# Homo sapiens SMARCC2 – SWI/SNF complex subunit SMARCC2 (entries 1 to 244 of 977)

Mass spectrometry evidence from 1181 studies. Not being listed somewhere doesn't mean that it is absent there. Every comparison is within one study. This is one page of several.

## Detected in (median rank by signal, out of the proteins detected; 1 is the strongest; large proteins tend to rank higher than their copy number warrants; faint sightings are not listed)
iPSC-derived neural cells	rank 180 of 8300 (1 study)
iPSC-derived retinal pigment epithelium	rank 190 of 7600 (1 study)
iPSC-derived neuronal cells	rank 210 of 7600 (1 study)
acute myeloid leukemia cells	rank 180 of 4300 (1 study)
VL-17A cells	rank 260 of 6100 (1 study)
LM2 cells	rank 290 of 7400 (1 study)
NALM-6 cells	rank 340 of 8100 (1 study)
MCF7 and T47D cells	rank 330 of 7400 (1 study)
HLE-B3 cells	rank 260 of 4600 (1 study)
OCI-Ly1 cells	rank 360 of 7900 (1 study)
NCI-H929 cells	rank 370 of 8500 (1 study)
MUTZ-3 cells	rank 280 of 4200 (1 study)
PEO1 cells	rank 340 of 6300 (1 study)
VCaP cells	rank 380 of 7100 (1 study)
TT cells	rank 410 of 8100 (1 study)
Ishikawa cells	rank 340 of 5400 (2 studies, 310 to 360)
peripheral blood AML blasts	rank 350 of 5500 (1 study)
peripheral blood leukocytes	rank 300 of 4100 (1 study)
iPSC-derived cardioids	rank 320 of 4600 (1 study)
THP-1 macrophages (Homo sapiens with Vaccinia virus)	rank 410 of 7200 (1 study)
cervical squamous cell carcinoma cells	rank 390 of 6300 (1 study)
RS4;11 cells	rank 380 of 5800 (1 study)
pluripotent stem cell-derived neurons	rank 320 of 4100 (1 study)
KM12L4a cells	rank 380 of 5600 (1 study)
LNCaP AI cells	rank 420 of 6700 (1 study)
CD34+ hematopoietic stem/progenitor cells	rank 430 of 7000 (1 study)
MEL202 R625G-DEG cells	rank 460 of 7900 (1 study)
peripheral blood leukemia cells	rank 400 of 5600 (3 studies, 390 to 490)
KBM-7 cells	rank 460 of 7500 (1 study)
iPSC-derived astrocytes (Homo sapiens with JC polyomavirus)	rank 460 of 7600 (1 study)
T2 cells	rank 370 of 4700 (1 study)
N/TERT-1 keratinocytes	rank 460 of 6900 (1 study)
TIG-3 cells	rank 460 of 6700 (1 study)
Ewing sarcoma xenograft tumors (Homo sapiens with Mus musculus)	rank 420 of 5600 (1 study)
RC-K8 cells	rank 510 of 7800 (1 study)
BT-549 cells	rank 440 of 5900 (4 studies, 360 to 1700)
1BR3-hTERT cells	rank 500 of 7400 (1 study)
TEX cells	rank 480 of 6800 (1 study)
NCI-H660 cells	rank 580 of 9500 (1 study)
ME-1 cells	rank 460 of 5800 (1 study)
fibroblasts (Homo sapiens with human cytomegalovirus)	rank 510 of 6600 (1 study)
KMS-34 cells	rank 430 of 4700 (1 study)
RERF-LC-KJ cells	rank 360 of 3300 (1 study)
MCF7-TR cells	rank 230 of 1300 (1 study)
ML-2 cells	rank 490 of 5800 (1 study)
JJN-3 cells	rank 610 of 8400 (1 study)
neurons	rank 500 of 5800 (1 study)
Flp-In T-REx 293 cells	rank 610 of 8300 (1 study)
iPSC-derived dopaminergic neurons	rank 630 of 8800 (1 study)
D283 Med cells	rank 650 of 9600 (1 study)
NCI-H1568 cells	rank 570 of 7200 (1 study)
embryoid bodies	rank 570 of 7200 (1 study)
pancreatic neuroendocrine neoplasm	rank 580 of 7000 (1 study)
colon submucosa/wall	rank 380 of 3000 (1 study)
GP2d cells	rank 540 of 6200 (1 study)
foreskin fibroblasts	rank 590 of 7200 (1 study)
stem cell-derived islets	rank 480 of 4700 (1 study)
anterior lens capsule	rank 530 of 5500 (1 study)
HEL92.1.7 cells	rank 540 of 5800 (1 study)
COR-L24 cells	rank 660 of 8500 (1 study)
CD34+ bone marrow cells	rank 460 of 4100 (1 study)
fibroblasts (Homo sapiens with Human betaherpesvirus 5)	rank 600 of 6900 (1 study)
spleen	rank 420 of 3200 (1 study)
Hs 578T cells	rank 560 of 5600 (2 studies, 410 to 720)
SK-BR-3 cells	rank 560 of 5700 (2 studies, 250 to 880)
double-positive cells	rank 570 of 5800 (1 study)
GSC456 glioblastoma stem cells	rank 630 of 7000 (1 study)
HK-2 cells (Homo sapiens with Severe acute respiratory syndrome coronavirus 2)	rank 500 of 4300 (1 study)
differentiated neural progenitor cells	rank 590 of 5900 (1 study)
UT-7 cells	rank 590 of 5900 (1 study)
memory T cells	rank 580 of 5500 (1 study)
SeAx cells	rank 460 of 3500 (1 study)
ABC-1 cells	rank 460 of 3300 (1 study)
fibroblasts (Homo sapiens with Murine respirovirus)	rank 680 of 7300 (1 study)
valve interstitial cells	rank 700 of 7600 (1 study)
midbrain organoids	rank 540 of 4400 (2 studies, 460 to 620)
A549-hACE2 cells (Homo sapiens with Severe acute respiratory syndrome coronavirus 2)	rank 670 of 6700 (1 study)
KYSE-270 cells	rank 750 of 8300 (1 study)
testis	rank 630 of 5700 (1 study)
A549-hACE2 cells	rank 680 of 6700 (1 study)
Ewing sarcoma cells	rank 710 of 7300 (1 study)
naive T cells	rank 620 of 5400 (1 study)
SK-N-SH cells	rank 480 of 3300 (1 study)
SD-1 cells	rank 640 of 5700 (1 study)
PL-21 cells	rank 640 of 5700 (1 study)
renal proximal tubular epithelial cells	rank 740 of 7500 (1 study)
OCI-AML2 cells	rank 670 of 6100 (1 study)
PLB-985 cells	rank 670 of 5900 (1 study)
renal proximal tubular epithelial cells (Homo sapiens with BK polyomavirus)	rank 750 of 7500 (1 study)
HFFF-TERT fibroblasts	rank 720 of 6900 (2 studies, 380 to 1100)
A549 cells (Homo sapiens with Human adenovirus C serotype 5)	rank 650 of 5600 (1 study)
tumor	rank 690 of 6200 (1 study)
HFFF-TERT fibroblasts (Homo sapiens with Vaccinia virus)	rank 740 of 6900 (2 studies, 400 to 1100)
urothelial cells	rank 770 of 7500 (1 study)
SET-2 cells	rank 690 of 5900 (1 study)
mammary xenograft tumor (Homo sapiens with Mus musculus)	rank 810 of 8100 (1 study)
peripheral blood mononuclear cells	rank 690 of 5900 (5 studies, 310 to 1600)
urothelial cells (Homo sapiens with BK polyomavirus)	rank 780 of 7500 (1 study)
RH36 cells	rank 590 of 4300 (1 study)
kidney tubular epithelial cells	rank 870 of 9200 (1 study)
SK-N-BE(2) cells (Homo sapiens with Human alphaherpesvirus 3)	rank 680 of 5600 (1 study)
prostate cancer cells	rank 770 of 7100 (3 studies, 750 to 2200)
SF188 cells	rank 480 of 2800 (1 study)
neural stem cell spheroids	rank 470 of 2600 (1 study)
SK-N-SH cells (Homo sapiens with Severe acute respiratory syndrome coronavirus 2)	rank 630 of 4600 (1 study)
EOL-1 cells	rank 710 of 5900 (1 study)
H441 cells	rank 810 of 7600 (3 studies, 770 to 1100)
frontal lobe	rank 500 of 3000 (1 study)
Mast97 cells	rank 870 of 8700 (1 study)
Mono-Mac-6 cells	rank 720 of 6000 (1 study)
gastric cancer cell lines	rank 810 of 7500 (1 study)
SIG-M5 cells	rank 720 of 5800 (1 study)
HFFF2 cells (Homo sapiens with Human betaherpesvirus 5)	rank 780 of 6800 (1 study)
thymus	rank 520 of 3100 (1 study)
HFFF-TERT fibroblasts (Homo sapiens with Human betaherpesvirus 5)	rank 800 of 7000 (2 studies, 670 to 920)
cultured breast cell line	rank 790 of 6900 (1 study)
SK-N-SH cells (Homo sapiens with Japanese encephalitis virus)	rank 540 of 3200 (1 study)
lentoid bodies	rank 900 of 8700 (1 study)
HaCaT cells (Homo sapiens with Human alphaherpesvirus 1)	rank 730 of 5800 (1 study)
neural stem cells	rank 890 of 8400 (2 studies, 370 to 1400)
SU.86.86 cells	rank 860 of 7900 (1 study)
cortical organoids	rank 680 of 4800 (5 studies, 370 to 1500)
Kasumi-1 cells	rank 690 of 5000 (2 studies)
MAST109 cells	rank 910 of 8700 (1 study)
mammary epithelial and breast cancer cell lines	rank 640 of 4300 (1 study)
SK-N-SH cells (Homo sapiens with West Nile virus)	rank 560 of 3200 (1 study)
MM6 cells	rank 760 of 5900 (1 study)
SCC13 cells	rank 670 of 4400 (1 study)
SH-SY5Y cells	rank 870 of 7300 (14 studies, middle half 650 to 1400)
OCI-AML5 cells	rank 780 of 5900 (1 study)
giant cell tumor of bone cells	rank 850 of 7000 (1 study)
astrocytes (Homo sapiens with Human immunodeficiency virus 1 with Severe acute respiratory syndrome coronavirus 2)	rank 760 of 5600 (1 study)
mobilized peripheral blood CD34+ cells	rank 930 of 8300 (1 study)
OVCAR-3 cells	rank 880 of 7300 (3 studies, 340 to 2800)
OV231 cells	rank 870 of 7200 (1 study)
fibroblasts	rank 870 of 7000 (4 studies, 700 to 1300)
Merkel cell carcinoma xenograft tumor (Homo sapiens with Mus musculus)	rank 1100 of 11000 (1 study)
telencephalic organoids	rank 800 of 5900 (1 study)
pleura	rank 770 of 5500 (1 study)
patient-derived glioblastoma cells	rank 670 of 4100 (1 study)
U-87 MG cells	rank 900 of 7400 (3 studies, 840 to 1500)
bone marrow	rank 660 of 3800 (2 studies, 290 to 1000)
MOLT-4 cells	rank 790 of 5600 (2 studies, 750 to 830)
leukemic stem/progenitor cells	rank 940 of 7800 (1 study)
HCCLM3 cells	rank 810 of 5800 (1 study)
proximal tubular epithelial cells	rank 850 of 6400 (1 study)
SW1990 cells	rank 890 of 7000 (1 study)
KCNR cells	rank 1000 of 8700 (1 study)
GAMG cells	rank 900 of 7000 (2 studies, 660 to 1100)
interventricular septum	rank 790 of 5400 (1 study)
tumor pericytes	rank 800 of 5600 (1 study)
MM.1S cells	rank 810 of 5600 (8 studies, middle half 530 to 1300)
induced regulatory T cells	rank 640 of 3500 (1 study)
HSMM-C3 cells	rank 700 of 4100 (1 study)
OV81.2 cells	rank 940 of 7200 (1 study)
luminal progenitor cells	rank 860 of 5800 (1 study)
CD3+ T cells	rank 630 of 3100 (1 study)
KM12 cells	rank 840 of 5500 (2 studies, 820 to 850)
Huh7 cells (Homo sapiens with SARS coronavirus)	rank 920 of 6500 (1 study)
NBL-S cells	rank 720 of 3900 (1 study)
colorectal cancer organoids	rank 910 of 6200 (3 studies, 350 to 950)
SW480 and SW620 cells	rank 700 of 3700 (1 study)
cultured cancer cells	rank 1100 of 8300 (1 study)
bone marrow plasma cells	rank 820 of 4900 (2 studies, 370 to 1300)
chronic lymphocytic leukemia cells	rank 720 of 3800 (3 studies, 410 to 1200)
NB4 cells	rank 820 of 4900 (2 studies, 620 to 1000)
metastatic pancreatic ductal adenocarcinoma tumor	rank 980 of 7000 (1 study)
neural progenitor cells	rank 890 of 5700 (5 studies, 280 to 1300)
SK-N-BE(2) cells	rank 960 of 6600 (2 studies, 590 to 1300)
ARPE-19 cells	rank 960 of 6600 (2 studies, 350 to 1600)
MD55A3 cells	rank 1100 of 7700 (1 study)
Huh7 cells (Homo sapiens with MERS coronavirus)	rank 1000 of 6900 (1 study)
EBC-1 cells	rank 860 of 5000 (2 studies, 700 to 1000)
medulloblastoma	rank 1100 of 7700 (2 studies, 840 to 1300)
SKM-1 cells	rank 940 of 6000 (1 study)
naive B cells	rank 700 of 3300 (2 studies, 610 to 790)
THP-1 cells (Homo sapiens with Semliki Forest virus)	rank 860 of 4900 (1 study)
KARPAS-45 cells	rank 720 of 3400 (1 study)
astrocytes (Homo sapiens with Severe acute respiratory syndrome coronavirus 2)	rank 930 of 5600 (1 study)
SNU-423 cells	rank 1000 of 6600 (1 study)
RKO cells	rank 960 of 5900 (7 studies, 320 to 1900)
skin tumor	rank 1000 of 6500 (1 study)
placental villi	rank 710 of 3200 (1 study)
ovarian clear cell carcinoma cells	rank 980 of 6100 (1 study)
PNT1A cells	rank 910 of 5300 (1 study)
LS1034 cells	rank 1100 of 7900 (1 study)
ERα-CALUX cells	rank 860 of 4700 (1 study)
ventricular zone	rank 640 of 2600 (1 study)
LN-18 cells	rank 600 of 2300 (1 study)
prefrontal cortex	rank 1200 of 8500 (1 study)
bone marrow stromal stem cells	rank 770 of 3700 (1 study)
SEM cells	rank 1200 of 8100 (1 study)
retinal pigment epithelium	rank 1100 of 7100 (1 study)
exocrine pancreas parenchyma	rank 980 of 5900 (1 study)
cerebral organoids	rank 940 of 5400 (9 studies, middle half 930 to 990)
activated CD4+ T cells	rank 760 of 3400 (1 study)
craniopharyngioma	rank 770 of 3600 (1 study)
OMM2.3 cells	rank 740 of 3300 (1 study)
ovarian tumor	rank 1100 of 7300 (3 studies, 820 to 2100)
umbilical cord blood	rank 600 of 2200 (1 study)
DKFZ-BT66 cells	rank 980 of 5700 (1 study)
AML cells	rank 990 of 5800 (4 studies, 790 to 1900)
MDA-MB-435 cells	rank 580 of 2000 (1 study)
Panc 10.05 cells	rank 960 of 5500 (1 study)
HaCaT cells	rank 910 of 4900 (6 studies, 760 to 2600)
BJ-5ta cells	rank 1000 of 6400 (1 study)
HFFF-TERT fibroblasts (Homo sapiens with human cytomegalovirus)	rank 1000 of 5800 (1 study)
cancer cell lines	rank 1100 of 6900 (2 studies, 920 to 1300)
lymphoblastoid cells	rank 790 of 3600 (2 studies, 760 to 820)
KG-1a cells	rank 1000 of 6000 (1 study)
AC16 cells (Homo sapiens with Severe acute respiratory syndrome coronavirus 2)	rank 880 of 4400 (1 study)
osteosarcoma cells	rank 1100 of 7100 (1 study)
iPSC-derived cortical neurons	rank 990 of 5500 (2 studies, 560 to 1400)
NLF cells	rank 800 of 3600 (1 study)
293T cells	rank 1200 of 7600 (1 study)
1321N1 cells	rank 1400 of 11000 (1 study)
cortical plate	rank 690 of 2600 (1 study)
MRC-5 cells (Homo sapiens with Simian adenovirus Y25 with Severe acute respiratory syndrome coronavirus 2)	rank 1000 of 5900 (1 study)
pancreatic cancer cell lines	rank 800 of 3500 (1 study)
HCT-15 cells	rank 1000 of 5900 (2 studies, 980 to 1100)
LP-1 cells	rank 1200 of 8100 (1 study)
endometrium	rank 860 of 4000 (1 study)
Hep3B2.1-7 cells	rank 1100 of 6600 (1 study)
low-grade serous ovarian carcinoma cell lines	rank 1000 of 5500 (1 study)
293T cells (Homo sapiens with Severe acute respiratory syndrome coronavirus 2)	rank 1200 of 7600 (1 study)
DKFZ-BT40 cells	rank 1000 of 5600 (1 study)
OPM-2 cells	rank 1200 of 8100 (1 study)
MCF-7 cells	rank 940 of 4600 (31 studies, middle half 690 to 1600)
U937 cells	rank 1100 of 5800 (5 studies, 980 to 1500)
Caco-2 cells (Homo sapiens with Severe acute respiratory syndrome coronavirus 2)	rank 990 of 5100 (4 studies, 830 to 1600)
ALL-SIL cells	rank 800 of 3300 (1 study)
Panc-1 cells	rank 1100 of 5600 (8 studies, middle half 560 to 1600)
KG-1 cells	rank 1100 of 6000 (1 study)
U1 cells (Homo sapiens with Human immunodeficiency virus 1)	rank 1100 of 6400 (1 study)
HPNE cells	rank 1000 of 4900 (1 study)
MDA-MB-231-LM2 cells	rank 1100 of 5600 (1 study)
regulatory T cells	rank 790 of 3100 (1 study)
CD4+CCR6+ T cells	rank 1000 of 5000 (1 study)
T24 cells	rank 1100 of 5700 (3 studies, 890 to 3000)
SW620 cells	rank 1000 of 5000 (6 studies, 500 to 1600)
HFFF2 cells	rank 1200 of 6700 (1 study)
CD8+ CAR-T cells	rank 1100 of 6400 (1 study)
conventional CD4+ T cells	rank 780 of 3000 (1 study)
SNU-C5 cells (Homo sapiens with Escherichia coli)	rank 1400 of 9100 (1 study)